Neurospora crassa rib-3 GTP cyclohydrolase II

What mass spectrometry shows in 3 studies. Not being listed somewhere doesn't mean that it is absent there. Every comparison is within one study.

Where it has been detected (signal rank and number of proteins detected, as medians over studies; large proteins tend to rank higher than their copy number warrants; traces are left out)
* conidia	no. 390 of 3600 (1 study)
* mycelium	no. 620 of 3600 (1 study)
* cultured cells	no. 1300 of 3200 (2 studies, 1100 to 1600)